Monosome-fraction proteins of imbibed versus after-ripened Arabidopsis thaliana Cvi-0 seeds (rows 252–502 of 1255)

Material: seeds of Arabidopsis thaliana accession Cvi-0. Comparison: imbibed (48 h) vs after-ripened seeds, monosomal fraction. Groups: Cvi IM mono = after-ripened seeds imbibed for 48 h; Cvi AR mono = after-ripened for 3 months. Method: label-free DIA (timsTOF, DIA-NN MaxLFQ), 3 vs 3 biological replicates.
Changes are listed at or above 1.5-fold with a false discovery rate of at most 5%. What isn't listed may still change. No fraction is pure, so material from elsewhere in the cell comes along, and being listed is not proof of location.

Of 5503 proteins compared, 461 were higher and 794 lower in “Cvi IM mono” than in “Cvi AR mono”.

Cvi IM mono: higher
Gene name,Protein name,Factor,Consistent replicates,q
NAT6,Nucleobase-ascorbate transporter 6,3.8-fold,3/3,0.001
At5g58410,E3 ubiquitin-protein ligase listerin,3.8-fold,3/3,0.02
NOP5-1,Probable nucleolar protein 5-1,3.8-fold,3/3,0.005
At1g07660,Histone H4,3.7-fold,3/3,0.005
FAD6,"Omega-6 fatty acid desaturase, chloroplastic",3.7-fold,3/3,0.04
At2g03690,"Ubiquinone biosynthesis protein COQ4 homolog, mitochondrial",3.6-fold,3/3,0.003
At4g38760,Nucleoporin (DUF3414),3.6-fold,3/3,0.02
At3g54130,Ataxin-3 homolog,3.6-fold,3/3,0.03
At1g73940,At1g73940/F2P9_19,3.6-fold,2/2,0.02
TIG,"Trigger factor-like protein TIG, Chloroplastic",3.6-fold,3/3,0.02
At3g14220,GDSL esterase/lipase At3g14220,3.5-fold,3/3,0.008
GC5,Golgin candidate 5,3.5-fold,3/3,0.03
CP33C,At4g09040,3.5-fold,3/3,0.03
CUL3A,Cullin-3A,3.5-fold,3/3,0.04
At5g23535,50S ribosomal protein L24,3.5-fold,3/3,0.02
At5g12950,Proline-tRNA ligase (DUF1680),3.5-fold,3/3,0.01
APF2,Aspartyl protease family protein 2,3.5-fold,3/3,0.002
At2g24280,Alpha/beta-Hydrolases superfamily protein,3.5-fold,3/3,0.003
HSP17.6,17.6 kDa class II heat shock protein,3.4-fold,2/2,0.01
NAP1;1,Nucleosome assembly protein 1;1,3.4-fold,3/3,0.03
At3g57940,RNA cytidine acetyltransferase 2,3.4-fold,3/3,0.009
ATNPC1-2,Patched family protein,3.4-fold,3/3,0.009
UVR8,Ultraviolet-B receptor UVR8,3.4-fold,3/3,0.02
COX2,Cytochrome c oxidase subunit 2,3.4-fold,3/3,0.02
At4g18905,Transducin/WD40 repeat-like superfamily protein,3.4-fold,3/3,0.003
DRMH1,Dormancy-associated protein homolog 1,3.4-fold,3/3,0.02
KING1,SNF1-related protein kinase regulatory subunit gamma-1,3.4-fold,3/3,0.008
CYSD1,Bifunctional L-3-cyanoalanine synthase/cysteine synthase D1,3.3-fold,3/3,0.01
NIC2,Nicotinamidase 2,3.3-fold,3/3,0.01
CLPX3,"CLP protease regulatory subunit CLPX3, mitochondrial",3.3-fold,2/2,0.03
EER5,Enhanced ethylene response protein 5,3.3-fold,3/3,0.03
APUM5,Pumilio homolog 5,3.3-fold,3/3,0.03
At4g10480,Nascent polypeptide-associated complex subunit alpha-like protein 4,3.3-fold,3/3,0.005
At2g18900,Transducin/WD40 repeat-like superfamily protein,3.3-fold,3/3,0.03
BIG,Auxin transport protein BIG,3.3-fold,3/3,0.02
RABA4A,Ras-related protein RABA4a,3.3-fold,3/3,0.002
PDE331,Expressed protein,3.3-fold,3/3,0.006
GLYI8,Expressed protein,3.3-fold,3/3,0.03
NIT1,Nitrilase 1,3.2-fold,3/3,0.02
TUBG1/TUBG2,Tubulin gamma-1 chain,3.2-fold,3/3,0.01
RFNR1,"Ferredoxin--NADP reductase, root isozyme 1, chloroplastic",3.2-fold,3/3,0.02
NDA1,"Internal alternative NAD(P)H-ubiquinone oxidoreductase A1, mitochondrial",3.2-fold,3/3,0.02
MRI1.6,BNR/Asp-box repeat family protein,3.2-fold,3/3,0.002
MTE17.12,Bifunctional inhibitor/lipid-transfer protein/seed storage 2S albumin superfamily protein,3.2-fold,3/3,0.01
RPL27B,Large ribosomal subunit protein eL27y,3.2-fold,3/3,0.02
ASN1,Asparagine synthetase [glutamine-hydrolyzing] 1,3.1-fold,3/3,0.003
At5g27990,At5g27990,3.1-fold,3/3,0.006
At3g12260,NADH dehydrogenase [ubiquinone] 1 alpha subcomplex subunit 6,3.1-fold,3/3,0.02
CAT3,Catalase-3,3.1-fold,3/3,0.02
HFLX,GTP binding protein-like,3.1-fold,2/2,0.04
At1g69510,cAMP-regulated phosphoprotein 19-related protein,3.1-fold,3/3,0.03
NOT9A,"Cell differentiation, Rcd1-like protein",3.1-fold,3/3,0.02
At1g79010/At1g16700,"NADH dehydrogenase [ubiquinone] iron-sulfur protein 8-A, mitochondrial",3.1-fold,3/3,0.01
At1g62020/At2g21390,Coatomer subunit alpha-1,3.1-fold,3/3,0.03
At5g66720,Probable protein phosphatase 2C 80,3.1-fold,3/3,0.009
At1g15230,At1g15230/F9L1_18,3.1-fold,3/3,0.003
RH36,DEAD-box ATP-dependent RNA helicase 36,3-fold,3/3,0.01
ARD3,Acireductone dioxygenase 3,3-fold,3/3,0.04
At1g65030,At1g65030,3-fold,3/3,0.008
DTX24,Protein DETOXIFICATION 24,3-fold,2/2,0.04
At2g34355,At2g34355,3-fold,3/3,0.04
TRS120,Trafficking protein particle complex II-specific subunit 120 homolog,3-fold,3/3,0.01
CCS,"Copper chaperone for superoxide dismutase, chloroplastic/cytosolic",3-fold,3/3,0.009
U1A,U1 small nuclear ribonucleoprotein A,3-fold,3/3,0.005
At2g23820,5'-deoxynucleotidase,3-fold,3/3,0.01
SDR3a,Short-chain dehydrogenase reductase 3a,3-fold,3/3,0.02
RANBP1B,Ran-binding protein 1 homolog b,2.9-fold,3/3,0.006
CYP18-4,Peptidyl-prolyl cis-trans isomerase CYP18-4,2.9-fold,3/3,0.004
NDA2,"Internal alternative NAD(P)H-ubiquinone oxidoreductase A2, mitochondrial",2.9-fold,3/3,0.009
RAF1.1,"Rubisco accumulation factor 1.1, chloroplastic",2.9-fold,3/3,0.04
ABCF1,ABC transporter F family member 1,2.9-fold,3/3,0.008
OMTF3,S-adenosyl-L-methionine-dependent methyltransferases superfamily protein,2.9-fold,3/3,0.03
DRP3A,Dynamin-related protein 3A,2.9-fold,3/3,0.01
RST1,Protein RST1,2.9-fold,3/3,0.02
SLP1,SPFH/Band 7/PHB domain-containing membrane-associated protein family,2.9-fold,3/3,0.03
KTI12,Protein KTI12 homolog,2.9-fold,3/3,0.02
At2g03430,Ankyrin repeat family protein,2.9-fold,3/3,0.02
TIP3-2/TIP3-1,Probable aquaporin TIP3-2,2.8-fold,3/3,0.03
At5g24490,30S ribosomal protein,2.8-fold,3/3,0.002
At1g21670,DPP6 amino-terminal domain protein,2.8-fold,3/3,0.004
At2g39580,Zinc finger C3H1 domain protein,2.8-fold,3/3,0.02
At3g61480,"Quinoprotein amine dehydrogenase, beta chain-like RIC1-like guanyl-nucleotide exchange factor",2.8-fold,3/3,0.02
DTX13,Protein DETOXIFICATION 13,2.8-fold,3/3,0.03
MCM6,DNA replication licensing factor MCM6,2.8-fold,2/2,0.05
At2g16660,At2g16660/T24I21.7,2.8-fold,3/3,0.01
RGGA,RGG repeats nuclear RNA binding protein A,2.8-fold,3/3,0.01
PDF1B,"Peptide deformylase 1B, chloroplastic/mitochondrial",2.8-fold,3/3,0.03
At1g23100,Protein groES,2.8-fold,3/3,0.008
At3g18230,At3g18230,2.8-fold,3/3,0.02
RABA4B,Ras-related protein RABA4b,2.8-fold,3/3,0.02
DTX12,Protein DETOXIFICATION 12,2.8-fold,3/3,0.02
FAHD1,"Oxaloacetate tautomerase FAHD1, mitochondrial",2.8-fold,3/3,0.003
At2g32520,Alpha/beta-Hydrolases superfamily protein,2.8-fold,3/3,0.009
BIG3,Brefeldin A-inhibited guanine nucleotide-exchange protein 3,2.8-fold,3/3,0.01
RAD23D,Ubiquitin receptor RAD23d,2.8-fold,3/3,0.008
SKS17,AT5g66920/MUD21_18,2.8-fold,3/3,0.01
SAT5,Serine acetyltransferase 5,2.8-fold,3/3,0.02
RTNLB1,Reticulon-like protein B1,2.8-fold,3/3,0.02
At5g24165,At5g24165,2.7-fold,3/3,0.03
PYR4,"Dihydroorotase, mitochondrial",2.7-fold,3/3,0.01
At3g01570,Oleosin 5,2.7-fold,3/3,0.009
AAC3,"ADP,ATP carrier protein 3, mitochondrial",2.7-fold,3/3,0.02
TOL3,TOM1-like protein 3,2.7-fold,3/3,0.006
PDX11,Pyridoxal 5'-phosphate synthase subunit PDX1.1,2.7-fold,3/3,0.006
RH16,DEAD-box ATP-dependent RNA helicase 16,2.7-fold,3/3,0.04
LAMP1,Probable glutamate carboxypeptidase LAMP1,2.7-fold,3/3,0.01
KELP,RNA polymerase II transcriptional coactivator KELP,2.7-fold,3/3,0.008
PNP2,"Polyribonucleotide nucleotidyltransferase 2, mitochondrial",2.7-fold,3/3,0.01
MAJ23.90,AT5g10730/MAJ23_90,2.7-fold,3/3,0.02
CYN,Cyanate hydratase,2.7-fold,3/3,0.04

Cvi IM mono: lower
Gene,Name,Factor,Consistent replicates,q
BGAL6,Beta-galactosidase 6,5.7-fold,3/3,0.008
TMN8/TMN9,Transmembrane 9 superfamily member 8,5.7-fold,3/3,0.0006
At3g16895,Defensin-like protein 47,5.6-fold,2/2,0.006
GAUT7,Probable galacturonosyltransferase 7,5.6-fold,3/3,0.0006
P5CSA,Delta-1-pyrroline-5-carboxylate synthase A,5.6-fold,2/2,0.002
At4g38040,Exostosin family protein,5.6-fold,2/2,0.002
At4g14360,Probable methyltransferase PMT3,5.6-fold,3/3,0.002
UXS2,UDP-glucuronic acid decarboxylase 2,5.5-fold,3/3,0.003
SAT32,Interferon-related developmental regulator family protein / IFRD protein family,5.5-fold,2/2,0.004
At3g16200,DNA-directed RNA polymerase subunit beta,5.5-fold,3/3,0.0006
GAUT1,Polygalacturonate 4-alpha-galacturonosyltransferase,5.4-fold,3/3,0.0006
B3GALT12,"Probable beta-1,3-galactosyltransferase 12",5.4-fold,3/3,0.01
NUP107,Nuclear pore complex protein NUP107,5.4-fold,3/3,0.003
T12H20.10,Phosphoenolpyruvate carboxylase family protein,5.4-fold,3/3,0.0009
At4g33740,Myb-like protein X,5.4-fold,3/3,0.002
CLPD,"Chaperone protein ClpD, chloroplastic",5.4-fold,3/3,0.003
RER1A,Protein RER1A,5.3-fold,3/3,0.003
RH37,DEAD-box ATP-dependent RNA helicase 37,5.2-fold,3/3,0.001
At3g25290,Cytochrome b561 and DOMON domain-containing protein At3g25290,5.2-fold,3/3,0.01
CGR2,Probable pectin methylesterase CGR2,5.2-fold,3/3,0.0006
XXT2/XXT1,Xyloglucan 6-xylosyltransferase 2,5.2-fold,3/3,0.0006
At2g13290,"Beta-1,4-N-acetylglucosaminyltransferase family protein",5.2-fold,2/2,0.008
RDL4,Probable cysteine protease RDL4,5.2-fold,3/3,0.0006
At1g01180,S-adenosyl-L-methionine-dependent methyltransferases superfamily protein,5.2-fold,3/3,0.004
PDIL5-3,Protein disulfide-isomerase 5-3,5.1-fold,3/3,0.001
At3g05500,REF/SRPP-like protein At3g05500,5.1-fold,3/3,0.002
PER22,Peroxidase 22,5-fold,3/3,0.001
At3g48980,O-glucosyltransferase rumi-like protein (DUF821),5-fold,3/3,0.0009
At5g42765,Plasma membrane fusion protein,5-fold,3/3,0.007
At4g01210,Glycosyl transferase family 1 protein,5-fold,3/3,0.03
TBL16,Protein trichome birefringence-like 16,5-fold,3/3,0.02
F26K9_250,Plant invertase/pectin methylesterase inhibitor superfamily protein,5-fold,2/2,0.03
PPD1,"PsbP domain-containing protein 1, chloroplastic",5-fold,3/3,0.0009
RCA,"Ribulose bisphosphate carboxylase/oxygenase activase, chloroplastic",5-fold,3/3,0.002
NAP1,Protein NAP1,4.9-fold,3/3,0.01
RABC2B,Ras-related protein RABC2b,4.9-fold,2/2,0.01
At1g67650,Signal recognition particle subunit SRP72,4.9-fold,3/3,0.002
At1g66850,At1g66850,4.9-fold,2/2,0.004
BGLU18,Beta-D-glucopyranosyl abscisate beta-glucosidase,4.8-fold,3/3,0.002
U2AF65A,Splicing factor U2af large subunit A,4.8-fold,3/3,0.001
ATTI4,Defensin-like protein 196,4.8-fold,3/3,0.003
At4g00750,Probable methyltransferase PMT15,4.8-fold,3/3,0.002
PUB41,U-box domain-containing protein 41,4.8-fold,2/2,0.04
At3g04170,Germin-like protein subfamily 1 member 3,4.8-fold,3/3,0.005
SPPL1,Signal peptide peptidase-like 1,4.8-fold,3/3,0.001
MUR3,Xyloglucan galactosyltransferase MUR3,4.8-fold,3/3,0.0009
At1g21480,Exostosin family protein,4.7-fold,3/3,0.001
At2g45320,Polyphosphatidylinositol phosphatase,4.7-fold,3/3,0.002
CYP21-4,Peptidyl-prolyl cis-trans isomerase CYP21-4,4.7-fold,3/3,0.0006
At3g14075,AT3g14070/MAG2_2,4.6-fold,2/2,0.008
NQR,ARP protein (REF),4.6-fold,3/3,0.0009
MFB13.23,Leucine-rich repeat (LRR) family protein,4.6-fold,3/3,0.002
SBT1.6,Subtilisin-like protease SBT1.6,4.6-fold,3/3,0.0009
At1g13930,Nodulin-related protein 2,4.6-fold,3/3,0.02
At1g36050,Endoplasmic reticulum vesicle transporter protein,4.6-fold,3/3,0.002
NRPB7,DNA-directed RNA polymerase II subunit 7,4.6-fold,3/3,0.003
TMN9,Transmembrane 9 superfamily member 9,4.6-fold,3/3,0.0009
HON5,At1g48620,4.6-fold,3/3,0.02
At1g48610,Putative DNA-binding protein At1g48610,4.5-fold,3/3,0.001
PIP2-1,Aquaporin PIP2-1,4.5-fold,3/3,0.003
EDA30,Protein EMBRYO SAC DEVELOPMENT ARREST 30,4.5-fold,3/3,0.001
At1g19710,At1g19710,4.5-fold,3/3,0.004
UDP-GALT1/GONST5,UDP-galactose transporter 1,4.5-fold,3/3,0.01
NRPB11,"DNA-directed RNA polymerases II, IV and V subunit 11",4.5-fold,3/3,0.01
At2g26680,Expressed protein,4.4-fold,3/3,0.0009
At1g14010,Transmembrane emp24 domain-containing protein p24delta7,4.4-fold,3/3,0.02
RAPTOR1,Regulatory-associated protein of TOR 1,4.4-fold,3/3,0.001
FUT1,Galactoside 2-alpha-L-fucosyltransferase,4.4-fold,3/3,0.001
MRF2,MA3 DOMAIN-CONTAINING TRANSLATION REGULATORY FACTOR 2,4.4-fold,3/3,0.002
APS1,"Glucose-1-phosphate adenylyltransferase small subunit, chloroplastic",4.3-fold,3/3,0.0007
At1g75420,Glycosyltransferase,4.3-fold,3/3,0.003
GINT1,Glucosamine inositolphosphorylceramide transferase 1,4.3-fold,3/3,0.0008
OFUT29,O-fucosyltransferase 29,4.3-fold,3/3,0.002
OFUT35,O-fucosyltransferase 35,4.3-fold,3/3,0.008
SBT1.3,Subtilisin-like protease SBT1.3,4.2-fold,3/3,0.002
QUA3,Probable pectin methyltransferase QUA3,4.2-fold,3/3,0.001
At1g67680,Signal recognition particle subunit SRP72,4.2-fold,3/3,0.0009
EMB2756,Transmembrane protein (DUF616),4.1-fold,3/3,0.003
At1g64650,Molybdate-anion transporter,4.1-fold,3/3,0.005
At1g08570,"Thioredoxin-like 1-1, chloroplastic",4.1-fold,2/2,0.02
CSN5A,COP9 signalosome complex subunit 5a,4.1-fold,3/3,0.001
At4g18530,"Lysine ketoglutarate reductase trans-splicing-like protein, putative (DUF707)",4.1-fold,2/2,0.006
GLCAT14A,Beta-glucuronosyltransferase GlcAT14A,4.1-fold,3/3,0.003
GFT1,GDP-fucose transporter 1,4.1-fold,3/3,0.02
At1g44770,At1g44770,4.1-fold,2/2,0.01
PAP4,"Probable plastid-lipid-associated protein 4, chloroplastic",4.1-fold,3/3,0.004
At3g07680,Transmembrane emp24 domain-containing protein p24beta2,4.1-fold,3/3,0.002
T8M16_80,AT3g56750/T8M16_80,4.1-fold,3/3,0.001
CBSCBSPB5/CBSCBSPB4,CBS domain-containing protein CBSCBSPB5,4.1-fold,2/2,0.03
KLCR1,Protein KINESIN LIGHT CHAIN-RELATED 1,4.1-fold,3/3,0.005
MRO11.11,At5g23850,4-fold,3/3,0.0009
At5g14170,SWI/SNF complex component SNF12 homolog,4-fold,3/3,0.006
ARAD1,Probable arabinosyltransferase ARAD1,4-fold,3/3,0.002
MRF1,MA3 DOMAIN-CONTAINING TRANSLATION REGULATORY FACTOR 1,4-fold,3/3,0.002
P4H4,Probable prolyl 4-hydroxylase 4,4-fold,3/3,0.002
LTP6,Non-specific lipid-transfer protein 6,4-fold,3/3,0.01
At3g28270,UPF0496 protein At3g28270,4-fold,3/3,0.004
At1g26690,Transmembrane emp24 domain-containing protein p24delta9,4-fold,3/3,0.004
LTP8,Non-specific lipid-transfer protein 8,4-fold,3/3,0.002
GC1,Golgin candidate 1,4-fold,3/3,0.003
RBL19,Rhomboid-like protein 19,3.9-fold,3/3,0.01
MGP4,"UDP-D-xylose:L-fucose alpha-1,3-D-xylosyltransferase MGP4",3.9-fold,3/3,0.001
At3g27330,Zinc finger (C3HC4-type RING finger) family protein,3.9-fold,3/3,0.01
At1g34270,Exostosin family protein,3.9-fold,3/3,0.002
LCAT4,Lecithin-cholesterol acyltransferase-like 4,3.9-fold,2/2,0.02
NUP133,Nuclear pore complex protein NUP133,3.9-fold,3/3,0.006
UUAT1,UDP-URONIC ACID TRANSPORTER 1,3.9-fold,3/3,0.01
HEXO3,Beta-hexosaminidase 3,3.9-fold,3/3,0.007
At5g19485,Translation initiation factor eIF2B subunit gamma,3.9-fold,3/3,0.001

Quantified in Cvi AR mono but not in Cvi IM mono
Gene,Protein,Replicates detected
SCY1,"Preprotein translocase subunit SCY1, chloroplastic",3/3
GAD2,Glutamate decarboxylase 2,3/3
EXPA4,Expansin-A4,3/3
PSAF,"Photosystem I reaction center subunit III, chloroplastic",3/3
MRH10.11,At5g44000,3/3
PDCB4,PLASMODESMATA CALLOSE-BINDING PROTEIN 4,3/3
At2g34160,Uncharacterized protein At2g34160,3/3
RLP55,Receptor-like protein 55,3/3
IAP1,Zinc finger (C3HC4-type RING finger) family protein,3/3
At3g48460,GDSL esterase/lipase At3g48460,3/3
DREB2D,Dehydration-responsive element-binding protein 2D,3/3
JAL5,Jacalin-related lectin 5,3/3
Y3IP1,"Ycf3-interacting protein 1, chloroplastic",3/3
At2g36300,Protein YIP,3/3
TBL7,Protein trichome berefringence-like 7,3/3
FKBP20-2,"Peptidyl-prolyl cis-trans isomerase FKBP20-2, chloroplastic",3/3
ADF1,Actin-depolymerizing factor 1,3/3
NOC2,Nucleolar complex-associated protein 2,3/3
MCO15.16,At5g55210,3/3
DCR,BAHD acyltransferase DCR,3/3
T20O10_140,At3g63040,3/3
NPF4.1,Protein NRT1/ PTR FAMILY 4.1,3/3
S2P,Membrane-bound transcription factor site-2 protease homolog,3/3
S-ACP-DES6,"Stearoyl-[acyl-carrier-protein] 9-desaturase 6, chloroplastic",3/3
At5g14550,At5g14550,3/3
UTR5B,UDP-galactose/UDP-glucose transporter 5B,3/3
At5g60760,P-loop NTPase domain-containing protein LPA1 homolog 1,3/3
At5g15880,At5g15880,3/3
NIT4,Bifunctional nitrilase/nitrile hydratase NIT4,3/3
EXPRS,carnosine N-methyltransferase,3/3
MXI10.2,Alpha/beta-Hydrolases superfamily protein,3/3
XXT1,Xyloglucan 6-xylosyltransferase 1,3/3